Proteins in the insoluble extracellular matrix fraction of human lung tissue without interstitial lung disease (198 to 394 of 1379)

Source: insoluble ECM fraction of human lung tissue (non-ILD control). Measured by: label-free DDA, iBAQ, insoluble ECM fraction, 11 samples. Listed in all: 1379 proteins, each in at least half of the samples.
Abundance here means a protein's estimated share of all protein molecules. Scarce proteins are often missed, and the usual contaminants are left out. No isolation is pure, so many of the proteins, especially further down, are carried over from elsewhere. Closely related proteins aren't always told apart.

198. Solute carrier family 25 member 3 (SLC25A3) | 0.046%, annotated in: mitochondrion
199. Large ribosomal subunit protein eL31 (RPL31) | 0.046%, annotated in: cytoplasm
200. L-lactate dehydrogenase A chain (LDHA) | 0.046%, annotated in: cytoplasm
201. Olfactomedin-like protein 3 (OLFML3) | 0.045%, annotated in: secreted
202. Plasminogen (PLG) | 0.045%, annotated in: secreted
203. Extracellular superoxide dismutase [Cu-Zn] (SOD3) | 0.044%, annotated in: secreted and extracellular space
204. Peroxiredoxin-6 (PRDX6) | 0.044%, annotated in: cytoplasm and lysosome
205. Collagen alpha-1(XVIII) chain (COL18A1) | 0.044%, annotated in: secreted and extracellular space
206. Sorting and assembly machinery component 50 homolog (SAMM50) | 0.044%, annotated in: mitochondrion and cytoplasm
207. MICOS complex subunit MIC60 (IMMT) | 0.044%, annotated in: mitochondrion
208. Collagen alpha-3(V) chain (COL5A3) | 0.043%, annotated in: secreted and extracellular space
209. Cartilage acidic protein 1 (CRTAC1) | 0.043%, annotated in: secreted and extracellular space
210. Peroxisomal multifunctional enzyme type 2 (HSD17B4) | 0.043%, annotated in: peroxisome
211. Amine oxidase [flavin-containing] A (MAOA) | 0.043%, annotated in: mitochondrion
212. Galectin-9 (LGALS9) | 0.043%, annotated in: cytoplasm and nucleus
213. High mobility group protein B1 (HMGB1) | 0.042%, annotated in: nucleus and chromosome
214. Resistin (RETN) | 0.042%, annotated in: secreted
215. Glutathione S-transferase P (GSTP1) | 0.042%, annotated in: cytoplasm and mitochondrion
216. Dolichyl-diphosphooligosaccharide--protein glycosyltransferase 48 kDa subunit (DDOST) | 0.042%, annotated in: endoplasmic reticulum
217. Aldehyde dehydrogenase, mitochondrial (ALDH2) | 0.041%, annotated in: mitochondrion
218. Large ribosomal subunit protein uL23 (RPL23A) | 0.041%, annotated in: cytoplasm and nucleus
219. Myosin regulatory light polypeptide 9 (MYL9) | 0.041%, annotated in: cytoplasm and cytoskeleton
220. Moesin (MSN) | 0.041%, annotated in: cell membrane and cytoplasm
221. Immunoglobulin kappa variable 2D-28 (IGKV2D-28) | 0.04%, annotated in: secreted and cell membrane
222. Integrin beta-1 (ITGB1) | 0.04%, annotated in: cell membrane and cell projection
223. EGF-containing fibulin-like extracellular matrix protein 1 (EFEMP1) | 0.04%, annotated in: secreted and extracellular space
224. Apolipoprotein E (APOE) | 0.039%, annotated in: secreted and extracellular space
225. C4b-binding protein alpha chain (C4BPA) | 0.039%, annotated in: secreted
226. Large ribosomal subunit protein eL43 (RPL37A) | 0.039%, annotated in: cytoplasm
227. NADH-cytochrome b5 reductase 3 (CYB5R3) | 0.039%, annotated in: endoplasmic reticulum and mitochondrion
228. Unconventional myosin-Ic (MYO1C) | 0.038%, annotated in: cytoplasm and nucleus
229. Myosin-10 (MYH10) | 0.038%, annotated in: cell projection and lamellipodium
230. ATP synthase F(0) complex subunit f, mitochondrial (ATP5MF) | 0.037%, annotated in: mitochondrion
231. Matrix metalloproteinase-9 (MMP9) | 0.037%, annotated in: secreted and extracellular space
232. Complement component C9 (C9) | 0.037%, annotated in: secreted and target cell membrane
233. Heat shock cognate 71 kDa protein (HSPA8) | 0.037%, annotated in: cytoplasm and melanosome
234. ATP synthase F(1) complex subunit beta, mitochondrial (ATP5F1B) | 0.037%, annotated in: mitochondrion
235. Collagen alpha-1(XV) chain (COL15A1) | 0.037%, annotated in: secreted and extracellular space
236. Endogenous retrovirus group K member 19 Pol protein (ERVK-19) | 0.037%
237. Dolichyl-diphosphooligosaccharide--protein glycosyltransferase subunit 1 (RPN1) | 0.037%, annotated in: endoplasmic reticulum and melanosome
238. Protein S100-A11 (S100A11) | 0.036%, annotated in: cytoplasm and nucleus
239. ATP synthase F(1) complex subunit alpha, mitochondrial (ATP5F1A) | 0.036%, annotated in: mitochondrion and cell membrane
240. Fibroblast growth factor 2 (FGF2) | 0.036%, annotated in: secreted and nucleus
241. Carbonic anhydrase 2 (CA2) | 0.036%, annotated in: cytoplasm and cell membrane
242. Cysteine and glycine-rich protein 1 (CSRP1) | 0.036%, annotated in: nucleus
243. CD81 antigen (CD81) | 0.036%, annotated in: cell membrane and basolateral cell membrane
244. Four and a half LIM domains protein 1 (FHL1) | 0.035%, annotated in: cytoplasm and nucleus
245. Prohibitin 1 (PHB1) | 0.035%, annotated in: mitochondrion and nucleus
246. NADH-ubiquinone oxidoreductase 75 kDa subunit, mitochondrial (NDUFS1) | 0.035%, annotated in: mitochondrion
247. Heterogeneous nuclear ribonucleoprotein D0 (HNRNPD) | 0.035%, annotated in: nucleus and cytoplasm
248. Large ribosomal subunit protein eL22 (RPL22) | 0.035%, annotated in: cytoplasm
249. Haptoglobin (HP) | 0.035%, annotated in: secreted
250. Lactotransferrin (LTF) | 0.034%, annotated in: secreted and cytoplasmic granule
251. Protein S100-A6 (S100A6) | 0.034%, annotated in: nucleus and cytoplasm
252. Complement C3 (C3) | 0.034%, annotated in: secreted and cell surface
253. Nucleoside diphosphate kinase B (NME2) | 0.034%, annotated in: cytoplasm and cell projection
254. Calmodulin-3 (CALM3) | 0.034%, annotated in: cytoplasm and cytoskeleton
255. Apolipoprotein A-I (APOA1) | 0.033%, annotated in: secreted
256. Antithrombin-III (SERPINC1) | 0.033%, annotated in: secreted and extracellular space
257. Large ribosomal subunit protein uL6 (RPL9) | 0.033%, annotated in: cytoplasm
258. Large ribosomal subunit protein uL22 (RPL17) | 0.032%, annotated in: cytoplasm
259. Small ribosomal subunit protein uS11 (RPS14) | 0.032%, annotated in: cytoplasm and nucleus
260. Thiol S-methyltransferase TMT1A (TMT1A) | 0.032%, annotated in: lipid droplet and endoplasmic reticulum
261. Phosphatidylethanolamine-binding protein 1 (PEBP1) | 0.032%, annotated in: cytoplasm
262. Nephronectin (NPNT) | 0.032%, annotated in: secreted and extracellular space
263. Prothymosin alpha (PTMA) | 0.032%, annotated in: nucleus
264. NADH dehydrogenase [ubiquinone] 1 alpha subcomplex subunit 8 (NDUFA8) | 0.032%, annotated in: mitochondrion
265. Fibulin-1 (FBLN1) | 0.032%, annotated in: secreted and extracellular space
266. Band 3 anion transport protein (SLC4A1) | 0.031%, annotated in: cell membrane and basolateral cell membrane
267. Pyruvate kinase PKM (PKM) | 0.031%, annotated in: cytoplasm and nucleus
268. Cathepsin B (CTSB) | 0.031%, annotated in: lysosome and melanosome
269. Fibulin-2 (FBLN2) | 0.031%, annotated in: secreted and extracellular space
270. Endoplasmin (HSP90B1) | 0.031%, annotated in: endoplasmic reticulum and sarcoplasmic reticulum lumen
271. Large ribosomal subunit protein uL13 (RPL13A) | 0.031%, annotated in: cytoplasm
272. F-actin-capping protein subunit beta (CAPZB) | 0.03%, annotated in: cytoplasm and cytoskeleton
273. Histone H2A.V (H2AZ2) | 0.03%, annotated in: nucleus and chromosome
274. Glutathione peroxidase 3 (GPX3) | 0.03%, annotated in: secreted
275. Endoplasmic reticulum chaperone BiP (HSPA5) | 0.03%, annotated in: endoplasmic reticulum and melanosome
276. Tumor necrosis factor ligand superfamily member 13 (TNFSF13) | 0.03%, annotated in: secreted
277. Multimerin-2 (MMRN2) | 0.029%, annotated in: secreted and extracellular space
278. Cytochrome c oxidase subunit 5B, mitochondrial (COX5B) | 0.029%, annotated in: mitochondrion
279. Ubiquitin-like FUBI-ribosomal protein eS30 fusion protein (FAU) | 0.029%, annotated in: cytoplasm and nucleus
280. Basal cell adhesion molecule (BCAM) | 0.029%, annotated in: cell membrane
281. Heterogeneous nuclear ribonucleoprotein K (HNRNPK) | 0.029%, annotated in: cytoplasm and nucleus
282. Activated RNA polymerase II transcriptional coactivator p15 (SUB1) | 0.029%, annotated in: nucleus
283. CD9 antigen (CD9) | 0.029%, annotated in: cell membrane and membrane
284. ATP synthase F(1) complex subunit gamma, mitochondrial (ATP5F1C) | 0.028%, annotated in: mitochondrion
285. 5'-3' exonuclease PLD3 (PLD3) | 0.028%, annotated in: endoplasmic reticulum and lysosome
286. NADH dehydrogenase [ubiquinone] iron-sulfur protein 7, mitochondrial (NDUFS7) | 0.028%, annotated in: mitochondrion
287. Heterogeneous nuclear ribonucleoprotein A3 (HNRNPA3) | 0.028%, annotated in: nucleus
288. Complement decay-accelerating factor (CD55) | 0.028%, annotated in: cell membrane and secreted
289. NADH dehydrogenase [ubiquinone] flavoprotein 1, mitochondrial (NDUFV1) | 0.028%, annotated in: mitochondrion
290. Small ribosomal subunit protein eS7 (RPS7) | 0.028%, annotated in: cytoplasm and cytoskeleton
291. Macrophage migration inhibitory factor (MIF) | 0.027%, annotated in: secreted and cytoplasm
292. Protein S100-A4 (S100A4) | 0.027%, annotated in: secreted and nucleus
293. PRA1 family protein 3 (ARL6IP5) | 0.027%, annotated in: endoplasmic reticulum and cell membrane
294. Alpha-actinin-4 (ACTN4) | 0.027%, annotated in: nucleus and cytoplasm
295. Dolichyl-diphosphooligosaccharide--protein glycosyltransferase subunit 2 (RPN2) | 0.027%, annotated in: endoplasmic reticulum
296. Small ribosomal subunit protein uS15 (RPS13) | 0.027%, annotated in: cytoplasm and nucleus
297. Bactericidal permeability-increasing protein (BPI) | 0.027%, annotated in: secreted and cytoplasmic granule membrane
298. Ceruloplasmin (CP) | 0.027%, annotated in: secreted
299. NADH dehydrogenase [ubiquinone] 1 beta subcomplex subunit 3 (NDUFB3) | 0.026%, annotated in: mitochondrion
300. Triosephosphate isomerase (TPI1) | 0.026%, annotated in: cytoplasm
301. Mitochondrial import receptor subunit TOM40 homolog (TOMM40) | 0.026%, annotated in: mitochondrion
302. ADP-ribosylation factor 1 (ARF1) | 0.026%, annotated in: Golgi and synapse
303. Protein S100-A10 (S100A10) | 0.026%
304. Superoxide dismutase [Cu-Zn] (SOD1) | 0.026%, annotated in: cytoplasm and nucleus
305. Cofilin-1 (CFL1) | 0.026%, annotated in: nucleus and cytoplasm
306. NPC intracellular cholesterol transporter 2 (NPC2) | 0.025%, annotated in: secreted and endoplasmic reticulum
307. Superoxide dismutase [Mn], mitochondrial (SOD2) | 0.025%, annotated in: mitochondrion
308. Small ribosomal subunit protein uS7 (RPS5) | 0.025%, annotated in: cytoplasm and nucleus
309. Ferritin heavy chain (FTH1) | 0.025%, annotated in: cytoplasm and lysosome
310. L-lactate dehydrogenase B chain (LDHB) | 0.025%, annotated in: cytoplasm and mitochondrion
311. Heterogeneous nuclear ribonucleoprotein A1 (HNRNPA1) | 0.025%, annotated in: nucleus and cytoplasm
312. Elastin (ELN) | 0.025%, annotated in: secreted and extracellular space
313. Alpha-2-macroglobulin (A2M) | 0.024%, annotated in: secreted
314. Cysteine-rich protein 1 (CRIP1) | 0.024%
315. Complement C1q subcomponent subunit B (C1QB) | 0.024%, annotated in: secreted and cell surface
316. Small ribosomal subunit protein uS17 (RPS11) | 0.024%, annotated in: cytoplasm and nucleus
317. Small ribosomal subunit protein eS25 (RPS25) | 0.024%, annotated in: cytoplasm
318. Myeloid-associated differentiation marker (MYADM) | 0.024%, annotated in: membrane
319. Cytochrome b-c1 complex subunit 1, mitochondrial (UQCRC1) | 0.023%, annotated in: mitochondrion
320. Coagulation factor XIII A chain (F13A1) | 0.023%, annotated in: cytoplasm and secreted
321. NADH dehydrogenase [ubiquinone] iron-sulfur protein 3, mitochondrial (NDUFS3) | 0.023%, annotated in: mitochondrion
322. Methanethiol oxidase (SELENBP1) | 0.023%, annotated in: nucleus and cytoplasm
323. Aldehyde dehydrogenase 1A1 (ALDH1A1) | 0.022%, annotated in: cytoplasm and cytosol
324. Cathepsin S (CTSS) | 0.022%, annotated in: lysosome and secreted
325. Destrin (DSTN) | 0.022%
326. Heterogeneous nuclear ribonucleoprotein U (HNRNPU) | 0.022%, annotated in: nucleus and chromosome
327. Immunoglobulin lambda-1 light chain (IGL1) | 0.022%, annotated in: secreted and cell membrane
328. Leukocyte elastase inhibitor (SERPINB1) | 0.022%, annotated in: secreted and cytoplasm
329. Large ribosomal subunit protein eL29 (RPL29) | 0.022%, annotated in: cytoplasm
330. Annexin A1 (ANXA1) | 0.021%, annotated in: nucleus and cytoplasm
331. NADH dehydrogenase [ubiquinone] flavoprotein 2, mitochondrial (NDUFV2) | 0.021%, annotated in: mitochondrion
332. Transketolase (TKT) | 0.021%
333. Small nuclear ribonucleoprotein Sm D1 (SNRPD1) | 0.021%, annotated in: cytoplasm and cytosol
334. Malate dehydrogenase, mitochondrial (MDH2) | 0.021%, annotated in: mitochondrion
335. Large ribosomal subunit protein uL16 (RPL10) | 0.021%, annotated in: cytoplasm
336. Collagen alpha-3(IV) chain (COL4A3) | 0.021%, annotated in: secreted and extracellular space
337. Transgelin (TAGLN) | 0.021%, annotated in: cytoplasm
338. 14-3-3 protein zeta/delta (YWHAZ) | 0.02%, annotated in: cytoplasm and melanosome
339. Fatty acid-binding protein 5 (FABP5) | 0.02%, annotated in: cytoplasm and nucleus
340. Nucleoside diphosphate kinase A (NME1) | 0.02%, annotated in: cytoplasm and nucleus
341. Catalase (CAT) | 0.02%, annotated in: peroxisome
342. Cytochrome b5 (CYB5A) | 0.02%, annotated in: endoplasmic reticulum and microsome membrane
343. Collagen alpha-4(IV) chain (COL4A4) | 0.02%, annotated in: secreted and extracellular space
344. Alpha-actinin-1 (ACTN1) | 0.02%, annotated in: cytoplasm and cytoskeleton
345. Peptidyl-prolyl cis-trans isomerase FKBP1A (FKBP1A) | 0.02%, annotated in: cytoplasm and cytosol
346. Latent-transforming growth factor beta-binding protein 4 (LTBP4) | 0.019%, annotated in: secreted and extracellular space
347. Annexin A5 (ANXA5) | 0.019%
348. Cysteine-rich protein 2 (CRIP2) | 0.019%
349. Growth/differentiation factor 10 (GDF10) | 0.019%, annotated in: secreted
350. Complement C1q subcomponent subunit A (C1QA) | 0.019%, annotated in: secreted and cell surface
351. Cathepsin Z (CTSZ) | 0.019%, annotated in: lysosome
352. Mitochondrial 2-oxoglutarate/malate carrier protein (SLC25A11) | 0.019%, annotated in: mitochondrion
353. Protein disulfide-isomerase A3 (PDIA3) | 0.019%, annotated in: endoplasmic reticulum and melanosome
354. Amine oxidase [flavin-containing] B (MAOB) | 0.019%, annotated in: mitochondrion
355. Tropomyosin alpha-4 chain (TPM4) | 0.019%, annotated in: cytoplasm and cytoskeleton
356. Calnexin (CANX) | 0.019%, annotated in: endoplasmic reticulum and mitochondrion
357. Rho GDP-dissociation inhibitor 2 (ARHGDIB) | 0.018%, annotated in: cytoplasm and cytosol
358. Fructose-bisphosphate aldolase C (ALDOC) | 0.018%
359. NADH dehydrogenase [ubiquinone] iron-sulfur protein 5 (NDUFS5) | 0.018%, annotated in: mitochondrion
360. Protein-L-isoaspartate(D-aspartate) O-methyltransferase (PCMT1) | 0.018%, annotated in: cytoplasm and cytosol
361. Proteasome adapter and scaffold protein ECM29 (ECPAS) | 0.018%, annotated in: endoplasmic reticulum and endosome
362. Rho GDP-dissociation inhibitor 1 (ARHGDIA) | 0.018%, annotated in: cytoplasm
363. Keratin, type I cytoskeletal 18 (KRT18) | 0.018%, annotated in: nucleus and cytoplasm
364. CCN family member 5 (CCN5) | 0.018%, annotated in: secreted
365. Thy-1 membrane glycoprotein (THY1) | 0.018%, annotated in: cell membrane
366. C-C motif chemokine 18 (CCL18) | 0.018%, annotated in: secreted
367. Lactadherin (MFGE8) | 0.018%, annotated in: membrane and secreted
368. Large ribosomal subunit protein eL34 (RPL34) | 0.018%, annotated in: cytoplasm and cytosol
369. CDGSH iron-sulfur domain-containing protein 1 (CISD1) | 0.017%, annotated in: mitochondrion
370. Nucleoside diphosphate kinase 3 (NME3) | 0.017%, annotated in: mitochondrion and cytoplasm
371. Erlin-2 (ERLIN2) | 0.017%, annotated in: endoplasmic reticulum
372. Leukocyte surface antigen CD47 (CD47) | 0.017%, annotated in: cell membrane
373. Spectrin alpha chain, non-erythrocytic 1 (SPTAN1) | 0.017%, annotated in: cytoplasm and cytoskeleton
374. Guanine nucleotide-binding protein G(i) subunit alpha-2 (GNAI2) | 0.017%, annotated in: cytoplasm and cytoskeleton
375. Heat shock 70 kDa protein 1B (HSPA1B) | 0.017%, annotated in: cytoplasm and cytoskeleton
376. Target of Nesh-SH3 (ABI3BP) | 0.017%, annotated in: secreted
377. Matrix metalloproteinase-23 (MMP23B) | 0.017%, annotated in: endoplasmic reticulum and membrane
378. Retinoic acid-induced protein 3 (GPRC5A) | 0.017%, annotated in: cell membrane and cytoplasmic vesicle membrane
379. Vinculin (VCL) | 0.017%, annotated in: cell membrane and cell junction
380. BTB/POZ domain-containing protein KCTD12 (KCTD12) | 0.017%, annotated in: presynaptic cell membrane and postsynaptic cell membrane
381. Putative protein-lysine deacylase ABHD14B (ABHD14B) | 0.017%, annotated in: cytoplasm and nucleus
382. Cytochrome b-c1 complex subunit 6, mitochondrial (UQCRH) | 0.017%, annotated in: mitochondrion
383. Collagen alpha-1(XXI) chain (COL21A1) | 0.017%, annotated in: secreted and extracellular space
384. Immunoglobulin lambda variable 3-10 (IGLV3-10) | 0.017%, annotated in: secreted and cell membrane
385. Septin-2 (SEPTIN2) | 0.017%, annotated in: cytoplasm and cytoskeleton
386. Glutathione S-transferase 3, mitochondrial (MGST3) | 0.016%, annotated in: mitochondrion
387. Stromal cell-derived factor 1 (CXCL12) | 0.016%, annotated in: secreted
388. Calreticulin (CALR) | 0.016%, annotated in: endoplasmic reticulum and cytoplasm
389. Beta-2-microglobulin (B2M) | 0.016%, annotated in: secreted and cell surface
390. Actin-related protein 3 (ACTR3) | 0.016%, annotated in: cytoplasm and cytoskeleton
391. Annexin A6 (ANXA6) | 0.016%, annotated in: cytoplasm and melanosome
392. Myoferlin (MYOF) | 0.016%, annotated in: cell membrane and nucleus
393. Heat shock protein HSP 90-alpha (HSP90AA1) | 0.016%, annotated in: nucleus and cytoplasm
394. Tricarboxylate transport protein, mitochondrial (SLC25A1) | 0.016%, annotated in: mitochondrion